Aldh3a1 – Aldehyde dehydrogenase, dimeric NADP-preferring in Mus musculus [P47739]

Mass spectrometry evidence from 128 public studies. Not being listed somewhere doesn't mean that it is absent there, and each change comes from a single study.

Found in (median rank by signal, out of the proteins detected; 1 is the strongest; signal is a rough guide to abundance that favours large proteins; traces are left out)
- cornea  rank 4 of 1000 (2 studies, 4 to 5)
- cornea (Mus musculus with Homo sapiens)  rank 5 of 830 (1 study)
- tear fluid  rank 10 of 1300 (2 studies, 7 to 12)
- saliva  rank 16 of 2700 (1 study)
- back skin dermis  rank 49 of 1900 (1 study)
- trachea  rank 59 of 1300 (1 study)
- ear dermis  rank 79 of 2000 (1 study)
- LM3 cells  rank 180 of 5800 (1 study)
- EpH4 cells  rank 110 of 1800 (1 study)
- bronchoalveolar lavage fluid  rank 100 of 1100 (3 studies, 97 to 470)
- stomach  rank 290 of 7400 (2 studies, 270 to 310)
- C2C12 cells  rank 340 of 6100 (2 studies, 95 to 580)
- KPK cells  rank 320 of 3700 (1 study)
- lens fiber cells  rank 310 of 2300 (1 study)
- alveolar type 2 cells  rank 440 of 3700 (1 study)
- gastric epithelial cells  rank 500 of 4400 (1 study)
- type II pneumocytes  rank 310 of 1600 (1 study)
- mast cells  rank 650 of 6600 (1 study)
- C2C12 myoblasts  rank 440 of 1700 (1 study)
- retina  rank 670 of 3100 (5 studies, 250 to 1300)
- femur  rank 1100 of 6200 (1 study)
- pancreatic cancer cells  rank 1200 of 7100 (1 study)
- lung adenocarcinoma cells  rank 1000 of 5500 (1 study)
- periodontal ligament  rank 310 of 500 (1 study)
- MPC3 cells  rank 730 of 2500 (1 study)
- Renca cells  rank 490 of 920 (1 study)
- blood plasma  rank 570 of 960 (3 studies, 270 to 630)
- lung  rank 1400 of 5700 (18 studies, middle half 980 to 1600)
- Pfa1 embryonic fibroblasts  rank 830 of 1900 (1 study)
- cochlea  rank 680 of 1300 (1 study)
- thoracic aorta  rank 1700 of 7900 (1 study)
- thymus  rank 1700 of 7900 (2 studies, 1400 to 2100)
- pelvis  rank 1600 of 6100 (1 study)
- skin  rank 1000 of 2600 (4 studies, 150 to 1900)
- forearm bone  rank 1700 of 6400 (1 study)
- lung fibroblasts  rank 1800 of 7100 (1 study)
- neural retina  rank 1800 of 6200 (2 studies, 580 to 3000)
- colon  rank 2000 of 7000 (2 studies, 1100 to 2800)
- skin fibroblasts  rank 1800 of 5400 (1 study)
- C2C12 myotubes  rank 1600 of 3700 (4 studies, 670 to 3800)
- cardiac endothelial cells  rank 1200 of 2100 (1 study)
- left atrium  rank 1900 of 5300 (2 studies, 1700 to 2100)
- aorta  rank 1800 of 4400 (3 studies, 1700 to 1900)
- testis  rank 2500 of 7200 (5 studies, 1400 to 2800)
- bone marrow  rank 2600 of 7600 (2 studies, 2600 to 2700)
- prostate  rank 1700 of 3100 (2 studies, 1700 to 1800)
- sublingual gland  rank 1900 of 3900 (1 study)
- pancreatic cancer organoids  rank 2400 of 5100 (1 study)
- spleen  rank 3100 of 8100 (5 studies, 1000 to 5600)
- lens  rank 1900 of 3100 (2 studies, 1800 to 2000)
- tenocytes  rank 2700 of 6200 (1 study)
- submandibular gland  rank 2200 of 3900 (1 study)
- NIH-3T3 cells  rank 2700 of 5800 (2 studies, 2200 to 3200)
- small cell lung cancer cells  rank 2700 of 5700 (1 study)
- hepatoma cells  rank 3700 of 8600 (1 study)
- forepaw  rank 2300 of 3500 (1 study)
- embryonic fibroblasts  rank 3300 of 6400 (3 studies, 66 to 4400)
- cortex  rank 3400 of 6700 (1 study)
- iKras PDAC cells  rank 3400 of 5100 (1 study)
- striatum  rank 4500 of 7800 (1 study)
- thalamus  rank 5700 of 8800 (1 study)

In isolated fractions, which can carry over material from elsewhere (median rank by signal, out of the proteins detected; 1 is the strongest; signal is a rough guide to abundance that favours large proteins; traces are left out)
- C2C12 myotubes, culture medium  rank 170 of 1200 (1 study)
- urinary bladder, integral membranes  rank 430 of 1800 (1 study)
- lung, soluble fraction  rank 490 of 1900 (1 study)
- dental epithelium, nucleus  rank 590 of 2000 (1 study)
- C2C12 cells, cytoplasm  rank 1500 of 6900 (1 study)

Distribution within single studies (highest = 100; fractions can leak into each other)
- left atrium 100, right atrium 6, right ventricle 2, left ventricle 1
- stomach 100, brain 29, lung 13, bone marrow 6, down to subcutaneous white adipose tissue 2
- fractions of 4T1 cells: large extracellular vesicles 100, 2800 g pellet 73, small extracellular vesicles 46, motile vesicles 20, down to blebbisomes 13

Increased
- trametinib plus nintedanib (3 days) vs untreated [secreted proteins in concentrated culture supernatant of mouse 9091 pancreatic cancer cells]: 3.6× (n=3)
- trametinib plus nintedanib (7 days) vs untreated [secreted proteins in concentrated culture supernatant of mouse 9091 pancreatic cancer cells]: 5.1× (n=3)
- urban PM0.2 (50 µg/ml, 24 h) vs vehicle [primary adult astrocyte cultures from cortex of adult C57BL/6J mice]: 3.4× (n=5)
- adenine-induced chronic kidney disease vs control diet, both vehicle-treated [tibial bone marrow of adult male C57BL/6JCrl mice]: 1.6× (n=5)
- CD3/CD28 activation for 24 h vs non-stimulated, empty vector [primary CD4+ T cells from mice transduced with an empty vector]: quantified only in Control 24 h (n=4)
- CD3/CD28 activation for 48 h vs non-stimulated, empty vector [primary CD4+ T cells from mice transduced with an empty vector]: quantified only in Control 48 h (n=4)
- day 3 vs day 0 of reprogramming, wild-type [mouse embryonic fibroblasts and early iPSC colonies during reprogramming with Yamanaka factors]: quantified only in WT day 3 (n=3)
- hypoxia (10% O2) 48 h vs normoxia [mouse HL-1 cardiomyocyte cells]: 2× (n=3)
- Slc33a1 knockout with empty vector vs Slc33a1 cDNA add-back [Slc33a1 knockout KPK mouse lung cancer cells]: 1.4× (n=3)
- postnatal day 30 vs postnatal day 1, wild type [whole lenses of postnatal day 30 C57BL/6J mice vs whole lenses of postnatal day 1 C57BL/6J mice]: 2.8× (n=3)
- 32 °C vs 37 °C, both in 350 mOsm/l medium [quiescent primary lung fibroblasts from mice, grown to confluence in culture]: 1.8× (n=2)
- IgE and IL-33 vs untreated [cultured primary mouse mast cells]: 3.7× (n=4)
- IL-4 and IL-33 vs untreated [cultured primary mouse mast cells]: 2.1× (n=4)
- IgE, IL-4 and IL-33 vs untreated [cultured primary mouse mast cells]: 2.4× (n=4)
- day 21 vs day 7 of osteogenic differentiation [matrix vesicles isolated from extracellular matrix of MC3T3-E1 mouse osteoblast cultures]: 2.8× (n=3)
- tirapazamine-resistant subline (kept in 5 µM tirapazamine) vs parental line [mouse MH22a hepatoma cells]: 5× (n=3)
- old vs young [FACS-sorted muscle stem cells (satellite cells) from hindlimb muscle of mice]: 2.5× (n=8)
- valinomycin vs vehicle [mouse NIH-3T3 fibroblasts]: 10× (n=3)
- Erk1 R84H vs wild-type Erk1, day 1 [NIH3T3 mouse fibroblast stable clones expressing human Erk1]: 3.2× (n=3)
- Txnrd1 knockout vs wild type [mouse Pfa1 cells]: 22× (n=5)
- round spermatids vs late diplotene spermatocytes [sorted male germ cells from mouse testis]: 2.5× (n=3)
- 4 weeks vs 1 week of age [spleen of C57BL/6J mice]: 2.1× (n=10)

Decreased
- angiotensin II infusion vs no angiotensin II, in control mice [whole aorta of Srf-floxed mice treated with tamoxifen]: 1.8× (n=6)
- 5 days after Trypanosoma brucei brucei infection vs before infection, in haptoglobin-knockout mice [blood plasma of haptoglobin-knockout mice]: quantified only in Hp-/-, uninfected (n=4)
- carbon black (162 µg, day 1) vs vehicle control [bronchoalveolar lavage fluid of mice after intratracheal instillation]: 4.3× (n=3)
- LPS (48 h) vs unchallenged, wild type mice [bronchoalveolar lavage fluid of mice]: 8.1×
- LPS (48 h) vs unchallenged, mannose receptor knockout mice [bronchoalveolar lavage fluid of mice]: 9.1×
- Psme3 siRNA vs control luciferase siRNA [mouse C2C12 myoblast cells]: 3.4× (n=2)
- Igf2 GGCT motif deletion vs wild type [C2C12 mouse myoblast cell lysates]: 2.7×
- T-cadherin siRNA vs control siRNA [C2C12 mouse myotubes]: 1.7× (n=4)
- insulin (10 nM, 6 h) vs untreated [conditioned serum-free medium of differentiated C2C12 myotubes]: 2× (n=5)
- pexidartinib (PLX3397) microglia depletion vs untreated control [cerebrospinal fluid of 3-month-old C57BL/6J mice]: 3.6× (n=9)
- CYLD-deficient vs wild-type, day 3 of reprogramming [mouse embryonic fibroblasts and early iPSC colonies during reprogramming with Yamanaka factors]: 3.2× (n=3)
- CYLD-deficient vs wild-type, day 4 of reprogramming [mouse embryonic fibroblasts and early iPSC colonies during reprogramming with Yamanaka factors]: 10× (n=3)
- high-fat diet-induced obesity vs chow-fed control [inguinal white adipose tissue of adult male C57BL/6J mice]: quantified only in chow control (n=5)
- bleomycin (21 days) vs PBS, in wild type [lung of adult C57BL/6J mice]: 1.4× (n=3)
- IgE and IL-4 vs untreated [cultured primary mouse mast cells]: 1.8× (n=4)
- day 3 vs day 1 after plating, Erk1 R84H [NIH3T3 mouse fibroblast stable clones expressing human Erk1]: 2.6× (n=3)
- imiquimod with vehicle gel vs vehicle gel only [back skin of adult mice]: 2.1× (n=6)
- zygotene vs leptotene spermatocytes [sorted male germ cells from mouse testis]: quantified only in Leptotene (n=3)
- corneal abrasion (18 h) vs basal, in Pax6+/- mutant mice [tears of adult male mice]: 2.6× (n=5)
- Pax6+/- mutant vs Pax6+/+ control, basal tears [tears of adult female mice]: 2.2× (n=5)

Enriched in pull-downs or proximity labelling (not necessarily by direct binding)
- LysoTag lysosome IP vs mock IP [anti-HA pull-downs from homozygous VPS35 D620N knock-in mouse embryonic fibroblasts]: 19× (n=6)

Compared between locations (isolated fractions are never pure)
- MoVes vs small EVs [extracellular vesicles from mouse 4T1 breast cancer cells]: 2× lower (n=3)
- MoVes vs large EVs [extracellular vesicles from mouse 4T1 breast cancer cells]: 5.7× lower (n=3)
- cTECs vs mTECs [Mus musculus]: 2.8× lower (n=3)
- distal vs proximal colon epithelium [Mus musculus]: quantified only in distal colon (n=4)
- left atrium vs left ventricle [heart tissue of mice]: 120× higher (n=3)
- lung vs kidney [Mus musculus]: quantified only in lung (n=3)

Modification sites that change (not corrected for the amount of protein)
- S446 phosphorylation (P47739): Fgfr2 lacking exon 18 overexpression vs GFP [mouse NMuMG mammary epithelial cells stably expressing the indicated construct]: 3.5× lower (n=4)
- S446 phosphorylation (P47739): Fgfr2 lacking exon 18 vs full-length Fgfr2 [mouse NMuMG mammary epithelial cells stably expressing the indicated construct]: 2.6× lower (n=4)
- S446 phosphorylation (P47739): Fgfr2 lacking exon 18 fused to Bicc1 vs full-length Fgfr2 fused to Bicc1 [mouse NMuMG mammary epithelial cells stably expressing the indicated construct]: 1.8× lower (n=3)